Title: SYPL1 Synaptophysin like 1, Equus caballus

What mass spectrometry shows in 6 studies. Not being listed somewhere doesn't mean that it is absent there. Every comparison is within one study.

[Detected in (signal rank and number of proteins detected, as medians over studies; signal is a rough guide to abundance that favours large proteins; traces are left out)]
  superficial digital flexor tendon	#180 of 4600 (1 study)
  common digital extensor tendon	#200 of 3800 (1 study)
  deep digital flexor tendon	#210 of 3900 (1 study)
  seminal plasma	#320 of 550 (1 study)
  endometrium	#630 of 2000 (1 study)
  articular cartilage	#1200 of 3000 (1 study)
  myofibroblasts	#1600 of 3200 (1 study)
  right atrium	#2700 of 4800 (1 study)